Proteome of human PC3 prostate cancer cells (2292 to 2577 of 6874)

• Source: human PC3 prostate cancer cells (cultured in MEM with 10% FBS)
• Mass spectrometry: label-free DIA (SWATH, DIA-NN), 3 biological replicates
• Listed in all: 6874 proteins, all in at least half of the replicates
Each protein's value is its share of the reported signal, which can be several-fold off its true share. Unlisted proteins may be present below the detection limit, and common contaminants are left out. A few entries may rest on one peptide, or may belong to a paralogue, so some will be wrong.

symbol	abundance (ppm)
SLC67A1	62
PRNP	62
HEBP2	62
ASCC3	62
Q6ZSR9	62
MSI2	62
P4HA2	62
ANP32E	62
IFIT1	62
CUL1	62
STARD9	62
VPS25	62
PKN2	62
VPS16	62
NUP98	62
PARP14	62
ATAD1	62
UBLCP1	62
SEC24D	62
SAFB2	61
SRSF4	61
DDA1	61
GSPT2	61
CD2AP	61
FLYWCH2	61
MRPL19	61
HDAC2	61
LSM4	61
SMAP1	61
PPP1R13L	61
YIF1A	61
PPM1B	61
SNW1	61
MIX23	61
FAM136A	61
TOLLIP	61
NGEF	61
RBPMS	61
CCDC22	61
CDK5RAP3	61
KYAT3	61
HDHD5	61
MTX2	61
ISOC1	61
POLE3	61
MRPL21	61
THOC2	61
NDUFA5	61
EXOC3	61
MRPL11	61
DDX46	61
ATP6V1D	61
ACADSB	61
DDX56	60
SDHD	60
CBFB	60
PPP6R1	60
COMTD1	60
FNTA	60
MTARC2	60
NEMF	60
RTF1	60
CSK	60
AKT1S1	60
MTOR	60
NMD3	60
WIPI2	60
HARS2	60
RFC4	60
CTPS2	60
SRSF11	60
NARS2	60
AAAS	60
OPA3	60
ACSL1	60
USP7	60
SNX9	60
YIPF4	59
ST3GAL1	59
LSM12	59
ARFGEF1	59
FAM114A1	59
PTCD3	59
CBX1	59
MRPS27	59
FTSJ3	59
CFAP20	59
ARMC9	59
YAP1	59
GUSB	59
TRIP13	59
ZFR	59
NOP2	59
EXOC8	59
DOCK7	59
PLS1	59
SPTLC2	59
SMIM20	59
MRPS26	59
NAE1	59
STX5	59
RBM17	59
GNAI3	59
SEPHS1	58
NT5DC2	58
DLG1	58
PLAA	58
ARMCX3	58
MRTO4	58
GSK3B	58
CLCC1	58
STAG2	58
COASY	58
SEC24A	58
TP53BP1	58
MRPL1	58
PLEKHF1	58
OSTF1	58
TRMT6	58
LNPEP	58
EXOSC3	58
NDUFAF2	58
SNX1	58
BCL2L13	58
LEMD2	58
INTS11	58
RFC2	58
PELO	58
NHLRC2	58
SCAF4	58
TNS3	58
DAP3	58
HDAC6	58
GSTM2	58
TRIM47	58
HTATSF1	58
TMEM258	58
PDXDC1	58
TMEM165	58
LMAN2L	58
BAK1	58
RNF5	58
OTUD6B	58
TRMT112	57
YARS2	57
LGMN	57
OGFR	57
GDAP1	57
BDH2	57
TM4SF1	57
RAVER1	57
WASF2	57
RAP1GDS1	57
ATPAF1	57
HSDL1	57
PHPT1	57
TBC1D15	57
TJP1	57
LRRC40	57
USP15	57
CSTF2T	57
DARS2	57
NEDD4L	57
EEFSEC	57
SCO1	57
SNRPC	57
DGKA	57
BAG2	56
FASTKD5	56
SLC9A7	56
SOD3	56
MT-CYB	56
DPYSL5	56
LYRM4	56
STK39	56
XPO5	56
MTHFD1L	56
FAM50A	56
CHMP1A	56
UQCC2	56
UBL4A	56
CLIP1	56
SHPK	56
SSR3	56
MRPS10	56
NXF1	56
ZSWIM8	56
ACP2	56
PRP4K	56
PRUNE2	56
M6PR	56
BOLA3	56
CZIB	56
MYO5C	56
PDLIM4	56
GGA1	56
ABCB7	56
PFDN6	56
CDC27	55
CAST	55
KDELR2	55
PRCP	55
HINT2	55
GPAA1	55
AK6	55
CDC42BPB	55
ACIN1	55
ARHGAP17	55
HEATR1	55
PTGR1	55
IRGQ	55
MAP2K3	55
RBM10	55
SPARC	55
UTP14A	55
DRG2	55
SLC4A7	55
UBE3C	55
GK	55
ANO10	55
ENOPH1	55
SPRYD3	55
IPO8	55
DCUN1D5	55
AARS2	55
PTPRS	55
SMARCE1	55
USF2	55
MMGT1	55
EPS15	55
HTRA2	55
IDE	55
CRELD1	55
SLC25A16	55
RNPS1	55
EBNA1BP2	55
STX4	55
PKN1	55
LAMTOR1	55
TATDN1	55
DUT	54
EPN1	54
CHERP	54
BUD31	54
UBR1	54
PAXX	54
BCCIP	54
WASH3P/WASH2P	54
NUDT3	54
VPS45	54
RAB22A	54
HID1	54
TBC1D5	54
KDELR3	54
EPB41L1	54
CASP3	54
COMMD2	54
MAGED1	54
EIPR1	54
TRIOBP	54
TFB2M	54
HMOX2	54
ENDOD1	54
MRPL16	54
RAB32	54
HACD2	54
NCAPD2	54
MAPRE3	54
INTS3	54
QSOX1	53
CWC15	53
ARFIP1	53
SIPA1L1	53
SLC1A5	53
POLDIP2	53
DDX27	53
WNK1	53
DNAJC13	53
RNF114	53
MSTO1	53
TUBGCP4	53
SPATS2	53
TBL3	53
NLRX1	53
DCTN4	53
PTGR2	53